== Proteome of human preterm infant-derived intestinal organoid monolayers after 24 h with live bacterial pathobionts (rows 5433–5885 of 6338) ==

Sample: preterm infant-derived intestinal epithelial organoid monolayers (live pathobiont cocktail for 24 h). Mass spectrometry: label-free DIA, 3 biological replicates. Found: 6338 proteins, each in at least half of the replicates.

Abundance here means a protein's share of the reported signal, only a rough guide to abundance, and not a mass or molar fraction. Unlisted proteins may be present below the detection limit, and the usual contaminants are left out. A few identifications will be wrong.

TUFT1 (Tuftelin): 3 ppm; EGFR (Epidermal growth factor receptor): 3 ppm; INTS7 (Integrator complex subunit 7): 3 ppm; TTC4 (Tetratricopeptide repeat protein 4): 3 ppm; SLC39A9 (Zinc transporter ZIP9): 3 ppm; DMD (Dystrophin): 3 ppm; CWC27 (Spliceosome-associated protein CWC27 homolog): 3 ppm; UBR5 (E3 ubiquitin-protein ligase UBR5): 3 ppm; HPS3 (BLOC-2 complex member HPS3): 3 ppm; TRMT1 (tRNA (guanine(26)-N(2))-dimethyltransferase): 3 ppm; MUC2 (Mucin-2): 3 ppm; CBX8 (Chromobox protein homolog 8): 3 ppm.
RBBP6 (E3 ubiquitin-protein ligase RBBP6): 3 ppm; SBNO1 (Protein strawberry notch homolog 1): 3 ppm; MYO5C (Unconventional myosin-Vc): 3 ppm; CBLL1 (E3 ubiquitin-protein ligase Hakai): 3 ppm; TIMM22 (Mitochondrial import inner membrane translocase subunit Tim22): 3 ppm; INTS5 (Integrator complex subunit 5): 3 ppm; LARP1B (La-related protein 1B): 3 ppm; DDX60L (Probable ATP-dependent RNA helicase DDX60-like): 3 ppm; RASSF7 (Ras association domain-containing protein 7): 3 ppm; DCAF11 (DDB1- and CUL4-associated factor 11): 3 ppm; PXMP4 (Peroxisomal membrane protein 4): 2.9 ppm; DUSP12 (Dual specificity protein phosphatase 12): 2.9 ppm.
MTMR3 (Phosphatidylinositol-3,5-bisphosphate 3-phosphatase MTMR3): 2.9 ppm; RFC4 (Replication factor C subunit 4): 2.9 ppm; SPECC1L (Cytospin-A): 2.9 ppm; SCAP (Sterol regulatory element-binding protein cleavage-activating protein): 2.9 ppm; ORC3 (Origin recognition complex subunit 3): 2.9 ppm; WDFY3 (WD repeat and FYVE domain-containing protein 3): 2.9 ppm; NOL6 (Nucleolar protein 6): 2.9 ppm; HDAC8 (Histone deacetylase 8): 2.9 ppm; KCTD3 (BTB/POZ domain-containing protein KCTD3): 2.9 ppm; DGKZ (Diacylglycerol kinase zeta): 2.9 ppm; FTO (Alpha-ketoglutarate-dependent dioxygenase FTO): 2.9 ppm; CUL7/CUL9 (Cullin-7): 2.9 ppm.
SLC7A1 (High affinity cationic amino acid transporter 1): 2.9 ppm; NUP42 (Nucleoporin NUP42): 2.9 ppm; MCUR1 (Mitochondrial calcium uniporter regulator 1): 2.9 ppm; CDC42EP1 (Cdc42 effector protein 1): 2.9 ppm; PICK1 (PRKCA-binding protein): 2.9 ppm; FASTKD1 (FAST kinase domain-containing protein 1, mitochondrial): 2.8 ppm; RAB32 (Ras-related protein Rab-32): 2.8 ppm; CCM2 (Cerebral cavernous malformations 2 protein): 2.8 ppm; SENP8 (Sentrin-specific protease 8): 2.8 ppm; CGGBP1 (CGG triplet repeat-binding protein 1): 2.8 ppm; SUGP1 (SURP and G-patch domain-containing protein 1): 2.8 ppm; SYBU (Syntabulin): 2.8 ppm.
UTP4 (U3 small nucleolar RNA-associated protein 4 homolog): 2.8 ppm; TRIM26 (Tripartite motif-containing protein 26): 2.8 ppm; MPHOSPH8 (M-phase phosphoprotein 8): 2.8 ppm; DHX8 (ATP-dependent RNA helicase DHX8): 2.8 ppm; NEDD1 (Protein NEDD1): 2.8 ppm; RFC1 (Replication factor C subunit 1): 2.8 ppm; B4GAT1 (Beta-1,4-glucuronyltransferase 1): 2.8 ppm, seen in 2 of 3; RAPGEF6 (Rap guanine nucleotide exchange factor 6): 2.8 ppm; EIF4ENIF1 (Eukaryotic translation initiation factor 4E transporter): 2.8 ppm; PDX1 (Pancreas/duodenum homeobox protein 1): 2.8 ppm; SLC4A7 (Sodium bicarbonate cotransporter 3): 2.8 ppm; PHLDB1 (Pleckstrin homology-like domain family B member 1): 2.8 ppm.
NHERF2 (Na(+)/H(+) exchange regulatory cofactor NHE-RF2): 2.8 ppm; RUFY2 (RUN and FYVE domain-containing protein 2): 2.8 ppm; CCNL1 (Cyclin-L1): 2.8 ppm; SLC35F6 (Solute carrier family 35 member F6): 2.8 ppm; SERF2 (Small EDRK-rich factor 2): 2.8 ppm, seen in 2 of 3; HLA-F (HLA class I histocompatibility antigen, alpha chain F): 2.8 ppm, seen in 2 of 3; RTF2 (Replication termination factor 2): 2.8 ppm; ZC3H7A (Zinc finger CCCH domain-containing protein 7A): 2.8 ppm; MUC20 (Mucin-20): 2.8 ppm; ADGRG6 (Adhesion G-protein coupled receptor G6): 2.8 ppm; SERPINA4 (Kallistatin): 2.8 ppm; NIBAN1 (Protein Niban 1): 2.8 ppm.
CAV1 (Caveolin-1): 2.8 ppm; RIC1 (Guanine nucleotide exchange factor subunit RIC1): 2.8 ppm; XPR1 (Solute carrier family 53 member 1): 2.8 ppm; ZMIZ1 (Zinc finger MIZ domain-containing protein 1): 2.8 ppm; CDR2L (Cerebellar degeneration-related protein 2-like): 2.7 ppm; BRD1 (Bromodomain-containing protein 1): 2.7 ppm; TMSB10 (Thymosin beta-10): 2.7 ppm; DDX19B (ATP-dependent RNA helicase DDX19B): 2.7 ppm; RANBP10 (Ran-binding protein 10): 2.7 ppm; SYNE3 (Nesprin-3): 2.7 ppm; CAMLG (Guided entry of tail-anchored proteins factor CAMLG): 2.7 ppm; JAG1 (Protein jagged-1): 2.7 ppm.
ZNF148 (Zinc finger protein 148): 2.7 ppm; RSF1 (Remodeling and spacing factor 1): 2.7 ppm; ANKH (Mineralization regulator ANKH): 2.7 ppm; MED20 (Mediator of RNA polymerase II transcription subunit 20): 2.7 ppm; TGFBRAP1 (Transforming growth factor-beta receptor-associated protein 1): 2.7 ppm; GATAD2B (Transcriptional repressor p66-beta): 2.7 ppm; SFT2D3 (Vesicle transport protein SFT2C): 2.7 ppm; SDHAF2 (Succinate dehydrogenase assembly factor 2, mitochondrial): 2.7 ppm; RFC3 (Replication factor C subunit 3): 2.7 ppm; PTPRE (Receptor-type tyrosine-protein phosphatase epsilon): 2.7 ppm; DUS3L (tRNA-dihydrouridine(47) synthase [NAD(P)(+)]-like): 2.7 ppm; MTRF1 (Peptide chain release factor 1, mitochondrial): 2.7 ppm.
TMEM9 (Proton-transporting V-type ATPase complex assembly regulator TMEM9): 2.7 ppm; IPO11 (Importin-11): 2.7 ppm; INTS8 (Integrator complex subunit 8): 2.7 ppm; DDA1 (DET1- and DDB1-associated protein 1): 2.7 ppm; PTPN2 (Tyrosine-protein phosphatase non-receptor type 2): 2.7 ppm; PIAS1 (E3 SUMO-protein ligase PIAS1): 2.7 ppm; AHDC1 (Transcription factor Gibbin): 2.7 ppm; SERAC1 (Protein SERAC1): 2.7 ppm; RIOX1 (Ribosomal oxygenase 1): 2.7 ppm; C9orf72 (Guanine nucleotide exchange factor C9orf72): 2.7 ppm; ELAC2 (Zinc phosphodiesterase ELAC protein 2): 2.7 ppm; MTMR12 (Myotubularin-related protein 12): 2.7 ppm.
NLRP6 (NACHT, LRR and PYD domains-containing protein 6): 2.7 ppm; ELMO2 (Engulfment and cell motility protein 2): 2.7 ppm; EIF2AK3 (Eukaryotic translation initiation factor 2-alpha kinase 3): 2.7 ppm; LPAR2 (Lysophosphatidic acid receptor 2): 2.7 ppm; THBS2 (Thrombospondin-2): 2.7 ppm; MED16 (Mediator of RNA polymerase II transcription subunit 16): 2.7 ppm; RNF31 (E3 ubiquitin-protein ligase RNF31): 2.7 ppm; RAP2C (Ras-related protein Rap-2c): 2.7 ppm; TTC13 (Tetratricopeptide repeat protein 13): 2.7 ppm; MRM1 (rRNA methyltransferase 1, mitochondrial): 2.6 ppm; INPP5D (Phosphatidylinositol 3,4,5-trisphosphate 5-phosphatase 1): 2.6 ppm; RPP25 (Ribonuclease P protein subunit p25): 2.6 ppm.
SLC35B1 (Solute carrier family 35 member B1): 2.6 ppm; SORBS2 (Sorbin and SH3 domain-containing protein 2): 2.6 ppm; SNCA (Alpha-synuclein): 2.6 ppm; EXOSC8 (Exosome complex component RRP43): 2.6 ppm; BLTP1 (Bridge-like lipid transfer protein family member 1): 2.6 ppm; SFXN5 (Sideroflexin-5): 2.6 ppm; REPS2 (RalBP1-associated Eps domain-containing protein 2): 2.6 ppm; SNX18 (Sorting nexin-18): 2.6 ppm; ZBTB8OS (Protein archease): 2.6 ppm; ATG13 (Autophagy-related protein 13): 2.6 ppm; PSG7 (Pregnancy-specific beta-1-glycoprotein 7): 2.6 ppm; TMEM94 (Transmembrane protein 94): 2.6 ppm.
BMP1 (Bone morphogenetic protein 1): 2.6 ppm; DDX27 (Probable ATP-dependent RNA helicase DDX27): 2.6 ppm; B3GLCT (Beta-1,3-glucosyltransferase): 2.6 ppm; CCNDBP1 (Cyclin-D1-binding protein 1): 2.6 ppm; CDC42EP2 (Cdc42 effector protein 2): 2.6 ppm; PACS2 (Phosphofurin acidic cluster sorting protein 2): 2.6 ppm; FBXO21 (F-box only protein 21): 2.6 ppm; RB1CC1 (RB1-inducible coiled-coil protein 1): 2.6 ppm; ARHGAP4 (Rho GTPase-activating protein 4): 2.6 ppm; TTC39A (Tetratricopeptide repeat protein 39A): 2.6 ppm; MCM7 (DNA replication licensing factor MCM7): 2.6 ppm; RASA2 (Ras GTPase-activating protein 2): 2.6 ppm.
TP53BP2 (Apoptosis-stimulating of p53 protein 2): 2.6 ppm; PCNT (Pericentrin): 2.6 ppm; TTC9 (Tetratricopeptide repeat protein 9A): 2.6 ppm; UTP18 (U3 small nucleolar RNA-associated protein 18 homolog): 2.6 ppm; CEP192 (Centrosomal protein of 192 kDa): 2.6 ppm; MGAT5 (Alpha-1,6-mannosylglycoprotein 6-beta-N-acetylglucosaminyltransferase A): 2.6 ppm; RBP3 (Retinol-binding protein 3): 2.6 ppm; PWP2 (Periodic tryptophan protein 2 homolog): 2.6 ppm; SMG5 (Nonsense-mediated mRNA decay factor SMG5): 2.6 ppm; RAD9A (Cell cycle checkpoint control protein RAD9A): 2.5 ppm; ANAPC7 (Anaphase-promoting complex subunit 7): 2.5 ppm; HPS6 (BLOC-2 complex member HPS6): 2.5 ppm.
RFX1 (MHC class II regulatory factor RFX1): 2.5 ppm; EHD2 (EH domain-containing protein 2): 2.5 ppm; BAD (Bcl2-associated agonist of cell death): 2.5 ppm; PUM3 (Pumilio homolog 3): 2.5 ppm; TLK1 (Serine/threonine-protein kinase tousled-like 1): 2.5 ppm; GEMIN8 (Gem-associated protein 8): 2.5 ppm; IRS2 (Insulin receptor substrate 2): 2.5 ppm; TAF9 (Transcription initiation factor TFIID subunit 9): 2.5 ppm; TAF4 (Transcription initiation factor TFIID subunit 4): 2.5 ppm; FAM110C (Protein FAM110C): 2.5 ppm; RNASE4 (Ribonuclease 4): 2.5 ppm; PTPRR (Receptor-type tyrosine-protein phosphatase R): 2.5 ppm.
MPP1 (55 kDa erythrocyte membrane protein): 2.5 ppm; ARK2N (Protein ARK2N): 2.5 ppm; CLK3 (Dual specificity protein kinase CLK3): 2.5 ppm; CACUL1 (CDK2-associated and cullin domain-containing protein 1): 2.5 ppm; CDK16 (Cyclin-dependent kinase 16): 2.5 ppm; DEPDC5 (GATOR1 complex protein DEPDC5): 2.5 ppm; MFN1 (Mitofusin-1): 2.5 ppm; FBXO38 (F-box only protein 38): 2.5 ppm; MSTO1 (Protein misato homolog 1): 2.5 ppm; DBR1 (Lariat debranching enzyme): 2.5 ppm; LEO1 (RNA polymerase-associated protein LEO1): 2.5 ppm; LHFPL2 (LHFPL tetraspan subfamily member 2 protein): 2.5 ppm.
MTMR9 (Myotubularin-related protein 9): 2.5 ppm; IKBIP (Inhibitor of nuclear factor kappa-B kinase-interacting protein): 2.5 ppm; FKBP5 (Peptidyl-prolyl cis-trans isomerase FKBP5): 2.5 ppm; NANP (N-acylneuraminate-9-phosphatase): 2.5 ppm; PWP1 (Periodic tryptophan protein 1 homolog): 2.5 ppm; SAAL1 (Protein SAAL1): 2.5 ppm; GABARAP (Gamma-aminobutyric acid receptor-associated protein): 2.5 ppm, seen in 2 of 3; TRIM47 (E3 ubiquitin-protein ligase TRIM47): 2.5 ppm; ATG4A (Cysteine protease ATG4A): 2.5 ppm; ASF1A (Histone chaperone ASF1A): 2.4 ppm; STRADA (STE20-related kinase adapter protein alpha): 2.4 ppm; TARBP2 (RISC-loading complex subunit TARBP2): 2.4 ppm.
BIRC2 (Baculoviral IAP repeat-containing protein 2): 2.4 ppm; CNOT4 (CCR4-NOT transcription complex subunit 4): 2.4 ppm; GTF3C2 (General transcription factor 3C polypeptide 2): 2.4 ppm; ZNF384 (Zinc finger protein 384): 2.4 ppm; TNFSF10 (Tumor necrosis factor ligand superfamily member 10): 2.4 ppm; ZNG1B/ZNG1A (Zinc-regulated GTPase metalloprotein activator 1B): 2.4 ppm; MX1 (Interferon-induced GTP-binding protein Mx1): 2.4 ppm; ZGPAT (Zinc finger CCCH-type with G patch domain-containing protein): 2.4 ppm; GTF3C3 (General transcription factor 3C polypeptide 3): 2.4 ppm; IPMK (Inositol polyphosphate multikinase): 2.4 ppm; JUNB (Transcription factor JunB): 2.4 ppm; RFFL (E3 ubiquitin-protein ligase rififylin): 2.4 ppm.
CASZ1 (Zinc finger protein castor homolog 1): 2.4 ppm; SP6 (Transcription factor Sp6): 2.4 ppm; INTS9 (Integrator complex subunit 9): 2.4 ppm; PI4KB (Phosphatidylinositol 4-kinase beta): 2.4 ppm; TRMT5 (tRNA (guanine(37)-N(1))-methyltransferase): 2.4 ppm; RMND5A (E3 ubiquitin-protein transferase RMND5A): 2.4 ppm; PDCD11 (Protein RRP5 homolog): 2.4 ppm; CMTR1 (Cap-specific mRNA (nucleoside-2'-O-)-methyltransferase 1): 2.4 ppm; INTS2 (Integrator complex subunit 2): 2.4 ppm; PANK2 (Pantothenate kinase 2, mitochondrial): 2.4 ppm; TMEM143 (Transmembrane protein 143): 2.4 ppm; KLF3/KLF12 (Krueppel-like factor 3): 2.4 ppm.
GDAP2 (Ganglioside-induced differentiation-associated protein 2): 2.4 ppm; LATS1 (Serine/threonine-protein kinase LATS1): 2.4 ppm; NRBP2 (Nuclear receptor-binding protein 2): 2.3 ppm; TBC1D7 (TBC1 domain family member 7): 2.3 ppm; LIAS (Lipoyl synthase, mitochondrial): 2.3 ppm; RBM15B (Putative RNA-binding protein 15B): 2.3 ppm; TTC27 (Tetratricopeptide repeat protein 27): 2.3 ppm; RYBP (RING1 and YY1-binding protein): 2.3 ppm; PPIL2 (RING-type E3 ubiquitin-protein ligase PPIL2): 2.3 ppm; EP400 (E1A-binding protein p400): 2.3 ppm; MED4 (Mediator of RNA polymerase II transcription subunit 4): 2.3 ppm; AP4E1 (AP-4 complex subunit epsilon-1): 2.3 ppm.
RBM28 (RNA-binding protein 28): 2.3 ppm; PISD (Phosphatidylserine decarboxylase proenzyme, mitochondrial): 2.3 ppm; MIER1 (Mesoderm induction early response protein 1): 2.3 ppm, seen in 2 of 3; HERPUD1 (Homocysteine-responsive endoplasmic reticulum-resident ubiquitin-like domain member 1 protein): 2.3 ppm; BLTP2 (Bridge-like lipid transfer protein family member 2): 2.3 ppm; DCUN1D3 (DCN1-like protein 3): 2.3 ppm; SCAF11 (Protein SCAF11): 2.3 ppm; EPHB4 (Ephrin type-B receptor 4): 2.3 ppm; TRANK1 (TPR and ankyrin repeat-containing protein 1): 2.3 ppm; KIF3B (Kinesin-like protein KIF3B): 2.3 ppm; IP6K1 (Inositol hexakisphosphate kinase 1): 2.3 ppm; HFE (Hereditary hemochromatosis protein): 2.3 ppm.
ERCC2 (General transcription and DNA repair factor IIH helicase subunit XPD): 2.3 ppm; NUDT15 (Nucleotide triphosphate diphosphatase NUDT15): 2.3 ppm; IFRD2 (Interferon-related developmental regulator 2): 2.3 ppm; LCN2 (Neutrophil gelatinase-associated lipocalin): 2.3 ppm; CDK12 (Cyclin-dependent kinase 12): 2.3 ppm; EEF2K (Eukaryotic elongation factor 2 kinase): 2.3 ppm; HPDL (4-hydroxyphenylpyruvate dioxygenase-like protein): 2.3 ppm; CNST (Consortin): 2.3 ppm; NEO1 (Neogenin): 2.3 ppm; WDR59 (GATOR2 complex protein WDR59): 2.3 ppm; HERC1 (Probable E3 ubiquitin-protein ligase HERC1): 2.3 ppm; ZFP36 (mRNA decay activator protein ZFP36): 2.3 ppm, seen in 2 of 3.
ALDH3B1 (Aldehyde dehydrogenase family 3 member B1): 2.2 ppm; YBX2 (Y-box-binding protein 2): 2.2 ppm; ELL (RNA polymerase II elongation factor ELL): 2.2 ppm; ULK3 (Serine/threonine-protein kinase ULK3): 2.2 ppm; MRTFB (Myocardin-related transcription factor B): 2.2 ppm; WIPI1 (WD repeat domain phosphoinositide-interacting protein 1): 2.2 ppm; RNF2 (E3 ubiquitin-protein ligase RING2): 2.2 ppm; ARHGEF37 (Rho guanine nucleotide exchange factor 37): 2.2 ppm; PTPN3 (Tyrosine-protein phosphatase non-receptor type 3): 2.2 ppm; SPART (Spartin): 2.2 ppm; TRAF7 (E3 ubiquitin-protein ligase TRAF7): 2.2 ppm; COX14 (Cytochrome c oxidase assembly protein COX14): 2.2 ppm, seen in 2 of 3.
STARD7 (StAR-related lipid transfer protein 7, mitochondrial): 2.2 ppm; ERF (ETS domain-containing transcription factor ERF): 2.2 ppm; PHAX (Phosphorylated adapter RNA export protein): 2.2 ppm; FYTTD1 (UAP56-interacting factor): 2.2 ppm; ELOA (Elongin-A): 2.2 ppm; THTPA (Thiamine-triphosphatase): 2.2 ppm; AP5B1 (AP-5 complex subunit beta-1): 2.2 ppm; TMEM38A (Trimeric intracellular cation channel type A): 2.2 ppm; HECTD4 (Probable E3 ubiquitin-protein ligase HECTD4): 2.2 ppm; VAMP4 (Vesicle-associated membrane protein 4): 2.2 ppm; SRBD1 (S1 RNA-binding domain-containing protein 1): 2.2 ppm; UBTD2 (Ubiquitin domain-containing protein 2): 2.2 ppm.
RNPEPL1 (Aminopeptidase RNPEPL1): 2.2 ppm; SEZ6L2 (Seizure 6-like protein 2): 2.2 ppm; CCDC12 (Coiled-coil domain-containing protein 12): 2.2 ppm, seen in 2 of 3; INTS13 (Integrator complex subunit 13): 2.2 ppm; EXOSC3 (Exosome complex component RRP40): 2.2 ppm; DAAM1 (Disheveled-associated activator of morphogenesis 1): 2.2 ppm; TBC1D31 (TBC1 domain family member 31): 2.2 ppm; CHLSN (Protein cholesin): 2.2 ppm; DCAF1 (DDB1- and CUL4-associated factor 1): 2.2 ppm; SENP1 (Sentrin-specific protease 1): 2.2 ppm; FRY (Protein furry homolog): 2.2 ppm; PALD1 (Paladin): 2.2 ppm.
HAUS7 (HAUS augmin-like complex subunit 7): 2.2 ppm; ATP10B (Phospholipid-transporting ATPase VB): 2.2 ppm; SNX19 (Sorting nexin-19): 2.2 ppm; NFATC2 (Nuclear factor of activated T-cells, cytoplasmic 2): 2.2 ppm; STK25 (Serine/threonine-protein kinase 25): 2.2 ppm; RNF13 (E3 ubiquitin-protein ligase RNF13): 2.2 ppm; DHRS13 (Dehydrogenase/reductase SDR family member 13): 2.2 ppm; PITPNC1 (Cytoplasmic phosphatidylinositol transfer protein 1): 2.2 ppm; TBC1D1 (TBC1 domain family member 1): 2.2 ppm; RIPK4 (Receptor-interacting serine/threonine-protein kinase 4): 2.2 ppm; CDK6 (Cyclin-dependent kinase 6): 2.1 ppm; SYNJ1 (Synaptojanin-1): 2.1 ppm.
ZFP91 (E3 ubiquitin-protein ligase ZFP91): 2.1 ppm; F2RL1 (Proteinase-activated receptor 2): 2.1 ppm; NAA80 (N-alpha-acetyltransferase 80): 2.1 ppm; SECISBP2L (Selenocysteine insertion sequence-binding protein 2-like): 2.1 ppm; MEN1 (Menin): 2.1 ppm; SMG7 (Nonsense-mediated mRNA decay factor SMG7): 2.1 ppm; IQSEC2 (IQ motif and SEC7 domain-containing protein 2): 2.1 ppm; YPEL5 (Protein yippee-like 5): 2.1 ppm; RASA4B/RASA4 (Ras GTPase-activating protein 4B): 2.1 ppm; NDEL1 (Nuclear distribution protein nudE-like 1): 2.1 ppm; KCTD5 (BTB/POZ domain-containing protein KCTD5): 2.1 ppm; HERC2 (E3 ubiquitin-protein ligase HERC2): 2.1 ppm.
SH3PXD2B (SH3 and PX domain-containing protein 2B): 2.1 ppm; UBE2Q1 (Ubiquitin-conjugating enzyme E2 Q1): 2.1 ppm, seen in 2 of 3; NCOA7 (Nuclear receptor coactivator 7): 2.1 ppm; GPC4 (Glypican-4): 2.1 ppm; ENGASE (Cytosolic endo-beta-N-acetylglucosaminidase): 2.1 ppm; TTF2 (Transcription termination factor 2): 2.1 ppm; LPIN2 (Phosphatidate phosphatase LPIN2): 2.1 ppm; HDDC3 (Guanosine-3',5'-bis(diphosphate) 3'-pyrophosphohydrolase MESH1): 2.1 ppm; RGS22 (Regulator of G-protein signaling 22): 2.1 ppm; WAC (WW domain-containing adapter protein with coiled-coil): 2.1 ppm; RAP1GAP2 (Rap1 GTPase-activating protein 2): 2.1 ppm; PARP16 (Protein mono-ADP-ribosyltransferase PARP16): 2.1 ppm.
CLASRP (CLK4-associating serine/arginine rich protein): 2 ppm; RPS6KB1 (Ribosomal protein S6 kinase beta-1): 2 ppm; FGD6 (FYVE, RhoGEF and PH domain-containing protein 6): 2 ppm; ARID2 (AT-rich interactive domain-containing protein 2): 2 ppm; UBE3B (Ubiquitin-protein ligase E3B): 2 ppm; MCM2 (DNA replication licensing factor MCM2): 2 ppm; DENND4A (C-myc promoter-binding protein): 2 ppm; ASAH2 (Neutral ceramidase): 2 ppm; BRD3 (Bromodomain-containing protein 3): 2 ppm; TBC1D8 (TBC1 domain family member 8): 2 ppm; GGA2 (ADP-ribosylation factor-binding protein GGA2): 2 ppm; KAT7 (Histone acetyltransferase KAT7): 2 ppm.
CABLES1 (CDK5 and ABL1 enzyme substrate 1): 2 ppm; SPTY2D1 (Protein SPT2 homolog): 2 ppm; TFPI (Tissue factor pathway inhibitor): 2 ppm; TBL3 (Transducin beta-like protein 3): 2 ppm; RBM5 (RNA-binding protein 5): 2 ppm; ANXA9 (Annexin A9): 2 ppm; SLC30A4 (Probable proton-coupled zinc antiporter SLC30A4): 2 ppm; EPG5 (Ectopic P granules protein 5 homolog): 2 ppm; TMEM170A (Transmembrane protein 170A): 2 ppm; TMEM9B (Transmembrane protein 9B): 2 ppm; GSDMA (Gasdermin-A): 2 ppm; EMG1 (Ribosomal RNA small subunit methyltransferase NEP1): 2 ppm.
CHD8 (Chromodomain-helicase-DNA-binding protein 8): 2 ppm; KLK6 (Kallikrein-6): 2 ppm; HOOK3 (Protein Hook homolog 3): 2 ppm; RNF113A (E3 ubiquitin-protein ligase RNF113A): 2 ppm; NID2 (Nidogen-2): 2 ppm; INTS6 (Integrator complex subunit 6): 2 ppm; ATG101 (Autophagy-related protein 101): 2 ppm; YEATS2 (YEATS domain-containing protein 2): 2 ppm; SPAG1 (Sperm-associated antigen 1): 2 ppm; PAN3 (PAN2-PAN3 deadenylation complex subunit PAN3): 2 ppm; COMMD10 (COMM domain-containing protein 10): 1.9 ppm; ARFRP1 (ADP-ribosylation factor-related protein 1): 1.9 ppm.
NCDN (Neurochondrin): 1.9 ppm; MIGA2 (Mitoguardin 2): 1.9 ppm, seen in 2 of 3; KCNN4 (Intermediate conductance calcium-activated potassium channel protein 4): 1.9 ppm; TUSC3 (Dolichyl-diphosphooligosaccharide--protein glycosyltransferase subunit TUSC3): 1.9 ppm; RNF185 (E3 ubiquitin-protein ligase RNF185): 1.9 ppm; EP300 (Histone acetyltransferase p300): 1.9 ppm; DNAAF10 (Dynein axonemal assembly factor 10): 1.9 ppm; POLRMT (DNA-directed RNA polymerase, mitochondrial): 1.9 ppm; NUBPL (Iron-sulfur cluster transfer protein NUBPL): 1.9 ppm; ADCK5 (Uncharacterized aarF domain-containing protein kinase 5): 1.9 ppm; VPS13B (Intermembrane lipid transfer protein VPS13B): 1.9 ppm; CRBN (Protein cereblon): 1.9 ppm.
AREG (Amphiregulin): 1.9 ppm; SPECC1 (Cytospin-B): 1.9 ppm; DYRK1A (Dual specificity tyrosine-phosphorylation-regulated kinase 1A): 1.9 ppm; PRKCE (Protein kinase C epsilon type): 1.9 ppm; COA1 (Cytochrome c oxidase assembly factor 1 homolog): 1.9 ppm; SIPA1L1 (Signal-induced proliferation-associated 1-like protein 1): 1.9 ppm; BCO1 (Beta,beta-carotene 15,15'-dioxygenase): 1.9 ppm; PIKFYVE (1-phosphatidylinositol 3-phosphate 5-kinase): 1.9 ppm; PNISR (Arginine/serine-rich protein PNISR): 1.9 ppm; KYAT1 (Kynurenine--oxoglutarate transaminase 1): 1.9 ppm; SLC29A2 (Equilibrative nucleoside transporter 2): 1.9 ppm; PDE4D (3',5'-cyclic-AMP phosphodiesterase 4D): 1.9 ppm.
LDB1 (LIM domain-binding protein 1): 1.9 ppm; ABHD13 (Protein ABHD13): 1.9 ppm; RPS6KA4 (Ribosomal protein S6 kinase alpha-4): 1.9 ppm; GRPEL2 (GrpE protein homolog 2, mitochondrial): 1.9 ppm; TK2 (Thymidine kinase 2, mitochondrial): 1.9 ppm; AKAP12 (A-kinase anchor protein 12): 1.9 ppm; GALNT13 (Polypeptide N-acetylgalactosaminyltransferase 13): 1.9 ppm, seen in 2 of 3; SFSWAP (Splicing factor, suppressor of white-apricot homolog): 1.9 ppm; MCM3 (DNA replication licensing factor MCM3): 1.9 ppm; PDE8A (High affinity cAMP-specific and IBMX-insensitive 3',5'-cyclic phosphodiesterase 8A): 1.9 ppm; GPATCH8 (G patch domain-containing protein 8): 1.9 ppm; IRS1 (Insulin receptor substrate 1): 1.8 ppm.
CCDC117 (Coiled-coil domain-containing protein 117): 1.8 ppm; PHLDA3 (Pleckstrin homology-like domain family A member 3): 1.8 ppm; TRAF3IP2 (E3 ubiquitin ligase TRAF3IP2): 1.8 ppm; MAP3K5 (Mitogen-activated protein kinase kinase kinase 5): 1.8 ppm; GNL2 (Nucleolar GTP-binding protein 2): 1.8 ppm; IL1RAP (Interleukin-1 receptor accessory protein): 1.8 ppm; KDELR2 (ER lumen protein-retaining receptor 2): 1.8 ppm, seen in 2 of 3; PRDM2 (PR domain zinc finger protein 2): 1.8 ppm; MUC3B (Mucin-3B): 1.8 ppm; TAF6 (Transcription initiation factor TFIID subunit 6): 1.8 ppm; TLDC2 (TLD domain-containing protein 2): 1.8 ppm; DUSP6 (Dual specificity protein phosphatase 6): 1.8 ppm.
ENPP3 (Ectonucleotide pyrophosphatase/phosphodiesterase family member 3): 1.8 ppm; CPEB4 (Cytoplasmic polyadenylation element-binding protein 4): 1.8 ppm; MAPKBP1 (Mitogen-activated protein kinase-binding protein 1): 1.8 ppm; SPIRE1 (Protein spire homolog 1): 1.8 ppm; TSC22D1 (TSC22 domain family protein 1): 1.8 ppm; LANCL3 (LanC-like protein 3): 1.8 ppm; PRPF18 (Pre-mRNA-splicing factor 18): 1.8 ppm; GRK3 (G protein-coupled receptor kinase 3): 1.8 ppm; ZNF609 (Zinc finger protein 609): 1.8 ppm; DPP8 (Dipeptidyl peptidase 8): 1.8 ppm; PRCC (Proline-rich protein PRCC): 1.8 ppm; VEZT (Vezatin): 1.8 ppm.
MPV17L (Mpv17-like protein): 1.8 ppm; HDAC7 (Histone deacetylase 7): 1.8 ppm, seen in 2 of 3; USP30 (Ubiquitin carboxyl-terminal hydrolase 30): 1.8 ppm; TPBG (Trophoblast glycoprotein): 1.8 ppm; ACSL6 (Long-chain-fatty-acid--CoA ligase 6): 1.8 ppm; SYTL1 (Synaptotagmin-like protein 1): 1.8 ppm; ORC2 (Origin recognition complex subunit 2): 1.7 ppm; KCNK5 (Potassium channel subfamily K member 5): 1.7 ppm; WWP2 (NEDD4-like E3 ubiquitin-protein ligase WWP2): 1.7 ppm; COA7 (Cytochrome c oxidase assembly factor 7): 1.7 ppm; NOL10 (Nucleolar protein 10): 1.7 ppm; PRAP1 (Proline-rich acidic protein 1): 1.7 ppm.
KAT8 (Histone acetyltransferase KAT8): 1.7 ppm; TBC1D2B (TBC1 domain family member 2B): 1.7 ppm; PXK (PX domain-containing protein kinase-like protein): 1.7 ppm; STK11IP (Serine/threonine-protein kinase 11-interacting protein): 1.7 ppm; C1orf43 (Protein C1orf43): 1.7 ppm; WASHC2C (WASH complex subunit 2C): 1.7 ppm; ZFAND6 (AN1-type zinc finger protein 6): 1.7 ppm; SMC5 (Structural maintenance of chromosomes protein 5): 1.7 ppm; POP4 (Ribonuclease P protein subunit p29): 1.7 ppm; SUDS3 (Sin3 histone deacetylase corepressor complex component SDS3): 1.7 ppm; FZD5 (Frizzled-5): 1.7 ppm; UTP14A (U3 small nucleolar RNA-associated protein 14 homolog A): 1.7 ppm.
CYHR1 (Cysteine and histidine-rich protein 1): 1.7 ppm; CLN8 (Protein CLN8): 1.7 ppm; MON1A (Vacuolar fusion protein MON1 homolog A): 1.7 ppm; NFXL1 (NF-X1-type zinc finger protein NFXL1): 1.7 ppm; CFB (Complement factor B): 1.7 ppm; MEP1B (Meprin A subunit beta): 1.7 ppm; TLE1/TLE4 (Transducin-like enhancer protein 1): 1.7 ppm; RBPJ (Recombining binding protein suppressor of hairless): 1.7 ppm; SMYD5 (Protein-lysine N-trimethyltransferase SMYD5): 1.7 ppm.